## V-set and transmembrane domain-containing protein 2-like protein (Vstm2l), Mus musculus [Q6PDS0]

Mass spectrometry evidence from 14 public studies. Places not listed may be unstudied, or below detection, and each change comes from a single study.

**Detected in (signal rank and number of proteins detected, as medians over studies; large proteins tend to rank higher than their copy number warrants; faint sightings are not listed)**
pancreatic islets | rank 2900 of 5900 (5 studies, 870 to 3200)
cortical neurons | rank 4200 of 8600 (1 study)
MIN6 cells | rank 4800 of 8300 (1 study)
striatum | rank 4700 of 7200 (2 studies, 4100 to 5400)
hippocampus | rank 4900 of 7500 (2 studies, 4200 to 5700)
primary neurons | rank 5700 of 9200 (1 study)

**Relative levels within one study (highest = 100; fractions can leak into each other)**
tectum 100, septum 83, striatum 74, hippocampus 67, down to cerebellum 36

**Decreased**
4 weeks vs 1 week of age, in brain of C57BL/6J mice: 3.3-fold (n=9)
spared nerve injury vs sham, 10 days after surgery, in L3-5 dorsal root ganglia of 4-week-old male mice: 1.5-fold (n=6)
spared nerve injury vs sham, 10 days after surgery, in L3-5 dorsal root ganglia of 12-week-old male mice: 1.5-fold (n=6)
spared nerve injury vs sham, 14 days after surgery, in L3-5 dorsal root ganglia of 12-week-old male mice: 1.6-fold (n=5)

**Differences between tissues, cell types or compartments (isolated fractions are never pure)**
cranial vs spinal motor neurons, both untreated at 0 h, in Mus musculus: 1.7-fold higher (n=2)